UDP-glucose

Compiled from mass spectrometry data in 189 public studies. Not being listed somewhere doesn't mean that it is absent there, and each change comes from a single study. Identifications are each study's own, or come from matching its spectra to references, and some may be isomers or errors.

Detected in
* liver (Mus musculus); 15 studies
* infected red blood cells (Plasmodium falciparum with Homo sapiens); 12 studies
* heart (Mus musculus); 8 studies
* cultured cells (Synechococcus elongatus); 5 studies
* red blood cells (Homo sapiens); 4 studies
* cultured cells (Escherichia coli); 3 studies
* blood plasma (Mus musculus); 3 studies
* feces (Mus musculus); 3 studies
* kidney (Mus musculus); 3 studies
* spleen (Mus musculus); 3 studies
* lung (Mus musculus); 3 studies
* bone marrow-derived macrophages (Mus musculus); 3 studies
* liver (Rattus norvegicus); 3 studies
* induced neurons (Homo sapiens); 2 studies
* skeletal muscle (Homo sapiens); 2 studies
* blood serum (Homo sapiens); 2 studies
* A375 cells (Homo sapiens); 2 studies
* A549 cells (Homo sapiens); 2 studies
* RAW264.7 cells (Mus musculus); 2 studies
* quadriceps muscle (Mus musculus); 2 studies
* cecal contents (Mus musculus); 2 studies
* hippocampus (Mus musculus); 2 studies
* brown adipose tissue (Mus musculus); 2 studies
* brain (Mus musculus); 2 studies
* CD8+ T cells (Mus musculus); 2 studies
* retina (Mus musculus); 2 studies
* frontal cortex (Mus musculus); 2 studies
* gastrocnemius muscle (Mus musculus); 2 studies
* hippocampus (Rattus norvegicus); 2 studies
* lung (Rattus norvegicus); 2 studies
* cultured cells (Saccharomyces cerevisiae); 2 studies
* sea ice (microbial community); 2 studies
* edible part (Allium cepa); 1 study
* edible part (Allium sativum); 1 study
* edible part (Beta vulgaris); 1 study
* L1 larva (Caenorhabditis elegans); 1 study
* MDCK cells (Canis lupus familiaris); 1 study
* edible part (Capsicum annuum); 1 study
* mother bulb (Corydalis yanhusuo); 1 study
* son bulb (Corydalis yanhusuo); 1 study
* CHO cells (Cricetulus griseus); 1 study
* embryo (Danio rerio); 1 study
* larva (Danio rerio); 1 study
* liver (Danio rerio); 1 study
* edible part (Daucus carota); 1 study
* fruit (Eriobotrya japonica); 1 study
* edible part (Fragaria x ananassa); 1 study
* pancreas (Homo sapiens); 1 study
* fibroblasts (Homo sapiens); 1 study
* pluripotent stem cells (Homo sapiens); 1 study
* prostate (Homo sapiens); 1 study
* HepG2 cells (Homo sapiens); 1 study
* blood plasma (Homo sapiens); 1 study
* HTR-8/SVneo cells (Homo sapiens); 1 study
* MCF7 cells (Homo sapiens); 1 study
* NCI/ADR-RES cells (Homo sapiens); 1 study
* 8988T cells (Homo sapiens); 1 study
* blood platelets (Homo sapiens); 1 study
* urine (Homo sapiens); 1 study
* CAR T cells (Homo sapiens); 1 study
* HT-1080 cells (Homo sapiens); 1 study
* HaCaT cells (Homo sapiens); 1 study
* HK-2 cells (Homo sapiens); 1 study
* 786-O cells (Homo sapiens); 1 study
* 786-M1A cells (Homo sapiens); 1 study
* 786-M2A cells (Homo sapiens); 1 study
* HOG cells (Homo sapiens); 1 study
* brain organoids (Homo sapiens); 1 study
* MOLM-13 cells (Homo sapiens); 1 study
* midbrain organoids (Homo sapiens); 1 study
* neutrophils (Homo sapiens); 1 study
* fallopian tube epithelial cells (Homo sapiens); 1 study
* ovarian cancer cells (Homo sapiens); 1 study
* A549 cells (Homo sapiens with Rickettsia parkeri); 1 study
* amniotic fluid (Homo sapiens); 1 study
* ICC21 cells (Homo sapiens); 1 study
* peripheral blood mononuclear cells (Homo sapiens); 1 study
* tumor-associated myeloid cells (Homo sapiens); 1 study
* colorectal cancer cells (Homo sapiens); 1 study
* KURAMOCHI cells (Homo sapiens); 1 study
* xenograft tumor (Homo sapiens with Mus musculus); 1 study
* liver (Homo sapiens); 1 study
* primary tumor (Homo sapiens); 1 study
* metastatic tumor (Homo sapiens); 1 study
* JHOC-5 cells (Homo sapiens); 1 study
* skin-derived cells (Homo sapiens); 1 study
* U2OS cells (Homo sapiens); 1 study
* BT-474 cells (Homo sapiens); 1 study
* pulmonary artery smooth muscle cells (Homo sapiens); 1 study
* lymphoblastoid cells (Homo sapiens); 1 study
* lung tumor (Homo sapiens); 1 study
* MIA PaCa-2 cells (Homo sapiens); 1 study
* red blood cells (Homo sapiens with Plasmodium falciparum); 1 study
* blood (Homo sapiens); 1 study
* A375-VR cells (Homo sapiens); 1 study
* SEM cells (Homo sapiens); 1 study
* IMR-90 cells (Homo sapiens); 1 study
* H1299 cells (Homo sapiens); 1 study
* A-498 cells (Homo sapiens); 1 study
* UMRC-2 cells (Homo sapiens); 1 study
* UMRC-6 cells (Homo sapiens); 1 study
* clear cell renal cell carcinoma (Homo sapiens); 1 study
* kidney (Homo sapiens); 1 study
* HEK293 cells (Homo sapiens); 1 study
* 143B cells (Homo sapiens); 1 study
* 143B cells (Homo sapiens with Saccharomyces cerevisiae); 1 study
* glioma stem cells (Homo sapiens); 1 study
* edible part (Lactuca sativa); 1 study
* edible part (Malus domestica); 1 study
* cecal contents (Mesocricetus auratus); 1 study
* placenta (Mus musculus); 1 study
* skeletal muscle (Mus musculus); 1 study
* RAW264.7 cells (Mus musculus with murine norovirus 1); 1 study
* bone marrow (Mus musculus); 1 study
* tumor interstitial fluid (Mus musculus); 1 study
* intestinal organoids (Mus musculus); 1 study
* podocytes (Mus musculus); 1 study
* hypothalamus (Mus musculus); 1 study
* medulla (Mus musculus); 1 study
* midbrain (Mus musculus); 1 study
* olfactory bulb (Mus musculus); 1 study
* pons (Mus musculus); 1 study
* thalamus (Mus musculus); 1 study
* basal ganglia (Mus musculus); 1 study
* CD4+ T cells (Mus musculus); 1 study
* peritoneal macrophages (Mus musculus); 1 study
* peritoneal macrophages (Mus musculus with Homo sapiens); 1 study
* stress erythroid progenitors (Mus musculus); 1 study
* red blood cells (Mus musculus); 1 study
* duodenum (Mus musculus); 1 study
* colon (Mus musculus); 1 study
* skeletal muscle (tibialis anterior) (Mus musculus); 1 study
* skeletal muscle (upper arm) (Mus musculus); 1 study
* 4T1 cells (Mus musculus); 1 study
* hematopoietic stem and progenitor cells (Mus musculus); 1 study
* intestinal epithelial cells (Mus musculus); 1 study
* Fh1fl/fl cells (Mus musculus); 1 study
* Fh1-/- cells (Mus musculus); 1 study
* kidney epithelial cells (Mus musculus); 1 study
* cerebral cortex (Mus musculus); 1 study
* mesenchymal stem cells (Mus musculus); 1 study
* spleen B cells (Mus musculus); 1 study
* tumor-associated myeloid cells (Mus musculus); 1 study
* blood CD8+ T cells (Mus musculus); 1 study
* spleen and lymph node CD8+ T cells (Mus musculus); 1 study
* spleen macrophages (Mus musculus); 1 study
* cultured kidney cells (Mus musculus); 1 study
* HY19636 cells (Mus musculus); 1 study
* cecum (Mus musculus); 1 study
* small intestine (Mus musculus); 1 study
* colon mucosa (Mus musculus); 1 study
* extraocular muscle (Mus musculus); 1 study
* CAR-T cells (Mus musculus); 1 study
* CD8 CAR-T cells (Mus musculus); 1 study
* bone marrow-derived macrophages (Mus musculus with Escherichia coli); 1 study
* extensor digitorum longus muscle (Mus musculus); 1 study
* soleus muscle (Mus musculus); 1 study
* lung tumor-derived cell lines (Mus musculus); 1 study
* 3T3-L1 cells (Mus musculus); 1 study
* astrocytes (Mus musculus); 1 study
* bone marrow-derived macrophages (Mus musculus with Mycobacterium tuberculosis); 1 study
* small cell lung cancer cells (Mus musculus); 1 study
* blood serum (Mus musculus); 1 study
* edible part (Musa acuminata); 1 study
* cultured cells (Nitzschia lecointei); 1 study
* edible part (Ocimum basilicum); 1 study
* cultured cells (Plasmodium falciparum); 1 study
* infected red blood cells (Plasmodium falciparum); 1 study
* fruit (Prunus armeniaca); 1 study
* edible part (Prunus persica); 1 study
* edible part (Pyrus communis); 1 study
* retina (Rattus norvegicus); 1 study
* renal medulla (Rattus norvegicus); 1 study
* right ventricle (Rattus norvegicus); 1 study
* gastrocnemius muscle (Rattus norvegicus); 1 study
* heart (Rattus norvegicus); 1 study
* kidney (Rattus norvegicus); 1 study
* brown adipose tissue (Rattus norvegicus); 1 study
* white adipose tissue (Rattus norvegicus); 1 study
* cerebral cortex (Rattus norvegicus); 1 study
* cultured cells (Salmonella enterica); 1 study
* adult female worms (Schistosoma mansoni); 1 study
* cultured cells (Sinorhizobium meliloti); 1 study
* edible part (Solanum lycopersicum); 1 study
* edible part (Solanum tuberosum); 1 study
* edible part (Spinacia oleracea); 1 study
* tadpole (Xenopus tropicalis); 1 study
* tail (Xenopus tropicalis); 1 study
* whole tadpole (Xenopus tropicalis); 1 study
* edible part (Zea mays); 1 study
* gut (microbial community with Mus musculus); 1 study
* small intestine contents (microbial community with Mus musculus); 1 study
* cecal contents (microbial community with Mus musculus); 1 study
* open ocean surface seawater (microbial community); 1 study
* seawater (microbial community); 1 study
* lake water column (microbial community); 1 study

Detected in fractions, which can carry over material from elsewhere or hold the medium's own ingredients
* egg, polar extract (Apis mellifera); 1 study
* heart interstitial fluid, interstitial fluid (Mus musculus); 1 study
* kidney interstitial fluid, interstitial fluid (Mus musculus); 1 study
* liver interstitial fluid, interstitial fluid (Mus musculus); 1 study
* lung interstitial fluid, interstitial fluid (Mus musculus); 1 study
* mesenchymal stem cells, cytosol (Mus musculus); 1 study
* mesenchymal stem cells, mitochondria (Mus musculus); 1 study
* culture medium (Mus musculus); 1 study

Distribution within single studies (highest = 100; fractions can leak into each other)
* Mus musculus: basal ganglia 100, cerebral cortex 85, cerebellum 79, olfactory bulb 73, down to pons 31
* Mus musculus: liver 100, kidney 55, lung 30, heart 19
* Mus musculus: liver interstitial fluid interstitial fluid 100, heart interstitial fluid interstitial fluid 37, lung interstitial fluid interstitial fluid 23, kidney interstitial fluid interstitial fluid 15

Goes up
* human A375 melanoma cells; ranolazine vs no ranolazine in vemurafenib-resistant cells: 2.4× (n=4)
* bone marrow-derived macrophages from mice; killed Citrobacter rodentium (4 h) vs untreated: 1.9× (n=4)
* CD22-CAR T cells engineered from human primary CD8 T cells expanded in culture; PRODH2 knock-in vs PRODH2(Stop) control knock-in: 3.7× (n=5)
* activated CD8+ T cells from mouse spleen and lymph nodes, cultured in vitro; GOT1 knockout vs wild type, in serine-free medium: 1.6× (n=3)
* cecal contents of BALB/c mice colonized with a 14-member synthetic human gut microbiota; fiber-rich vs fiber-free diet, both colonized with 14SM: quantified only in 14SM fiber-rich (n=4)
* Synechococcus elongatus PCC 11802 cells grown in shake flasks; 1% CO2 vs ambient CO2: 1.7× (n=3)
* Synechococcus elongatus PCC 11801 cells grown at 1% CO2; OgdA/SsaD succinate-producing strain vs wild type: 2.1× (n=3)
* Synechococcus elongatus PCC 11801 cells grown at 1% CO2; OgdA/SsaD/PEPC succinate-producing strain vs wild type: 1.6× (n=3)
* met6 knockout Saccharomyces cerevisiae CEN.PK cells; 4 h methionine removal vs 0 h (methionine-supplemented): 1.9× (n=3)
* met6 knockout Saccharomyces cerevisiae CEN.PK cells; 15 h methionine removal vs 0 h (methionine-supplemented): 2.5× (n=3)
* SAM1 SAM2 double-knockout Saccharomyces cerevisiae cells (CEN.PK); 4 h after SAM withdrawal vs 0 h: 2× (n=3)
* SAM1 SAM2 double-knockout Saccharomyces cerevisiae cells (CEN.PK); 6 h after SAM withdrawal vs 0 h: 2.5× (n=3)
* SAM1 SAM2 double-knockout Saccharomyces cerevisiae cells (CEN.PK); 15 h after SAM withdrawal vs 0 h: 3.9× (n=3)
* mouse Ift88-null kidney cells; Ift88 knockout vs Ift88 rescue: 1.6× (n=6)
* feces of female C57BL/6J mice bearing subcutaneous tumors; high-cellulose purified diet with 1.9% inulin vs low-fiber purified diet, both with anti-PD-1: 6.9× (n=6)
* feces of female C57BL/6J mice bearing subcutaneous tumors; high-cellulose purified diet with 8% inulin vs low-fiber purified diet, both with anti-PD-1: 22× (n=6)
* gastrocnemius muscle powder of adult male F344 rats; 8 weeks endurance training vs sedentary control, males: 1.6× (n=5)
* HY19636 mouse pancreatic ductal adenocarcinoma cells; DON vs untreated: 1.7× (n=3)
* HY19636 mouse pancreatic ductal adenocarcinoma cells; DRP-104 vs untreated: 1.7× (n=3)
* liver of adult mice; 11 Gy irradiation vs no irradiation, both after saline infusion: 1.5× (n=4)
* liver of 12-week-old mice; SPF microbiota colonization vs germ-free: 2.2× (n=7)
* liver of adult male and female C57BL/6J mice; high-fat diet with 1.5% BHA vs high-fat diet alone: 1.7× (n=14)
* bone marrow mesenchymal stem cells from mouse, commercially obtained, cultured; hypoxia vs normoxia: 3.8× (n=4)
* cytosolic fraction of mouse bone marrow mesenchymal stem cells, cultured; hypoxia vs normoxia: 3.4× (n=4)
* mitochondrial fraction of mouse bone marrow mesenchymal stem cells, cultured; hypoxia vs normoxia: 6.5× (n=4)
* particulate microbial community from surface seawater (15 m) of the North Pacific Subtropical Gyre; 18:00 vs 06:00 sampling time: 2.5× (n=21)
* spleen of mice; 8 Gy irradiation vs not irradiated, both iron-infused: 2.3× (n=5)
* spleen of aged C57BL/6 mice; Berkeley sickle cell disease model vs wild type: 1.7× (n=8)

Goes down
* human 143B osteosarcoma cells; antimycin and myxothiazol (24 h) vs ethanol vehicle, in wild-type cells: 16× (n=3)
* mouse 3T3-L1 cells; MDI differentiation day 2 vs undifferentiated: 1.7× (n=3)
* mouse 3T3-L1 cells; MDI differentiation day 8 vs undifferentiated: 2.5× (n=3)
* mouse 3T3-L1 cells; Idh3b siRNA vs control siRNA, day 7 of differentiation: 1.7× (n=3)
* human A375 melanoma cells; vemurafenib-resistant vs parental: 3.4× (n=4)
* Mycobacterium tuberculosis-infected bone marrow-derived macrophages from C57BL/6 mice, differentiated in culture with M-CSF; galactose vs glucose as sole sugar source: 1.8× (n=3)
* human iPSC-derived brain organoids; PTEN, TP53, CDKN2A and CDKN2B knockout vs wild type, both 4 months old: 2.4× (n=5)
* human BT-474 breast cancer cells (intracellular metabolites); 1 uM Fasnall vs untreated: 1.6× (n=3)
* human BT-474 breast cancer cells (intracellular metabolites); 5 uM Fasnall vs untreated: 5.8× (n=3)
* human BT-474 breast cancer cells (intracellular metabolites); 40 uM Fasnall vs untreated: 21× (n=3)
* human BT-474 breast cancer cells (intracellular metabolites); 5 mM dimethylmalonate vs untreated: 2.2× (n=3)
* activated splenic naive CD8+ T cells from male C57BL/6J mice, cultured with anti-CD3, anti-CD28 and IL-2 for 24 h; G6pd knockout vs G6pd control: 65× (n=3)
* activated splenic CD8+ T cells from mice, cultured 24 h with anti-CD3, anti-CD28 and IL-2; Pgd knockout vs Pgd flox/flox control: 2.7× (n=3)
* cecal contents of mice; 36 °C vs 22 °C ambient temperature for 7 days: 2× (n=10)
* colon of mice; 9 Gy irradiation vs not irradiated, both after saline infusion: 2.4× (n=4)
* colon of mice; 11 Gy irradiation vs not irradiated, both after saline infusion: 3.6× (n=4)
* axenic cultures of the Antarctic sea-ice diatom Nitzschia lecointei; 4 °C vs -1 °C, at salinity 32: 3.8× (n=3)
* axenic cultures of the Antarctic sea-ice diatom Nitzschia lecointei; 4 °C vs -1 °C, at salinity 40: 2.2× (n=3)
* Staphylococcus aureus UAMS-1 cells grown in TSB with 14 mM glucose; codY mutant vs wild type, 6 h: 5.2× (n=3)
* Tumor Interstitial Fluid Medium (TIFM) for culturing mouse pancreatic ductal adenocarcinoma cells; spent medium after 24 h with cells vs unspent medium, in TIFM: quantified only in TIFM unspent (n=6)
* heart tissue of mice; CHCHD10 S55L mutant vs wild type at 125 days: 2.3× (n=6)
* heart tissue of mice; CHCHD10 S55L mutant vs wild type at 225 days: 1.7× (n=5)
* hearts of young adult (10-week-old) male C57BL/6J mice; LPS (3 mg/kg, 18 h) vs sham control: 9.9× (n=6)
* heart tissue of mice; SLU-PP-915 vs vehicle, both after sham surgery: 31× (n=4)
* human HOG oligodendroglioma cells expressing empty vector; BAY 2402234 vs DMSO, in empty-vector cells: 5.7× (n=8)
* human HOG oligodendroglioma cells expressing IDH1 R132H; BAY 2402234 vs DMSO, in IDH1 R132H cells: 5.1× (n=8)
* intestinal epithelial cells from the proximal small intestine of adult Dars2 fl/fl mice; Dars2 knockout vs control, both Dars2 fl/fl mice given tamoxifen: 2.5× (n=8)
* human adjacent normal kidney tissue from patients with clear cell renal cell carcinoma; warm ischaemia (10-60 min) after resection vs intraoperative in vivo sampling: 3.9× (n=5)
* human Kuramochi ovarian cancer cells adapted to 320 uM olaparib vs human Kuramochi ovarian cancer cells, drug-naive parental; olaparib-resistant (T320) vs drug-naive parental, both off drug: 1.9× (n=3)
* lungs of adult C57BL/6 mice; bleomycin vs PBS: 29× (n=5)
* mother bulbs of field-grown Corydalis yanhusuo; maturity period vs expansion period: 1.8× (n=3)
* differentiated mouse podocyte cell line cells; Pgc1-alpha overexpression vs Tug1 knockdown alone: 2.7× (n=3)
* small cell lung cancer cells derived from Rb1/Trp53 floxed (RP) mouse tumours; ASCL1-high neuroendocrine floaters vs ASCL1-low non-neuroendocrine stickers: 5× (n=10)
* whole stage 41 Xenopus tropicalis tadpoles; human IMPDH2 S160del overexpression vs uninjected: 1.9× (n=5)
* whole stage 41 Xenopus tropicalis tadpoles; human IMPDH2 S160del vs wild-type human IMPDH2 overexpression: 1.8× (n=5)

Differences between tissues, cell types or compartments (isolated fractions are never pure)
* Mus musculus; kidney vs heart: 2× higher (n=8)
* Mus musculus interstitial fluid; kidney vs heart interstitial fluid: 3.2× lower (n=8)
* Mus musculus; liver vs heart: 4.4× higher (n=8)
* Mus musculus interstitial fluid; liver vs heart interstitial fluid: 1.8× higher (n=8)
* Mus musculus; lung vs heart: 1.5× higher (n=7)
* Mus musculus; tumor interstitial fluid vs plasma: 6.2× higher (n=14)